== Pseudomonas putida oprD Basic-amino-acid specific porin OprD ==

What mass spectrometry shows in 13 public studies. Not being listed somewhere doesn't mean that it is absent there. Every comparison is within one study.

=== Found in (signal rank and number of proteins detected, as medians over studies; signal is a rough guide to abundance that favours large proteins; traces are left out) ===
* cultured cells [no. 110 of 1900 (12 studies, middle half 56 to 290)]

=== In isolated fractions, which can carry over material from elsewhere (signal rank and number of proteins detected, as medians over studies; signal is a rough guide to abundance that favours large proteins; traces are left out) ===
* cultured cells, membranes [no. 6 of 2400 (1 study)]

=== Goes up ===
* engineered Pseudomonas putida KT2440 strain 2162 cells | gacA deletion vs parent strain | 3.3x (n=4)
* Pseudomonas putida KT2440 wild-type strain cultures | acetate vs glucose as carbon source | 4.7x (n=3)
* cells of engineered Pseudomonas putida KT2440 strains | evolved strain LSM1 vs parental strain JE3692, both in high sugar mixture medium | 2.5x (n=4)
* Pseudomonas putida KT2440 CRISPRi strains engineered for isoprenol production | CRISPRi PP_0812+PP_0813 vs control strain | 1.6x (n=3)

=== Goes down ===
* membrane-enriched fraction of cultured Pseudomonas putida BIRD-1 ΔaepXVW mutant cells | 2-aminoethylphosphonate as sole phosphorus source vs low phosphate | 1.9x (n=3)
* Pseudomonas putida KT2440 strain HGL0496 cultured in M9 glucose medium | isoprenol vs no isoprenol | 1.8x (n=3)
* Pseudomonas putida KT2440 strain HGL0500 cultured in M9 glucose medium | isoprenol vs no isoprenol | 2.3x (n=3)
* Pseudomonas putida KT2440 wild-type strain cultures | glucose with acetate vs glucose alone | 3.8x (n=3)
* Pseudomonas putida KT2440 isoprenol-producing CRISPRi strains | CRISPRi of PP_0812, PP_0815 vs control strain | 1.7x (n=3)
* rhamnolipid-producing Pseudomonas putida JAG1 (KT2440 derivative) cells grown in M9 mineral medium | acetate vs glucose as sole carbon source | 1.5x (n=5)

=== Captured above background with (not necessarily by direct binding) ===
* Pseudomonas putida KT2440 cells labeled in situ and enriched on streptavidin | PQQ6 probe vs native PQQ | 3x (n=4)
* Pseudomonas putida KT2440 cells labeled in situ and enriched on streptavidin | PQQ8 probe vs native PQQ | 2x (n=4)
* Pseudomonas putida KT2440 cells labeled in situ and enriched on streptavidin | PQQ4 probe vs native PQQ | 2.2x (n=4)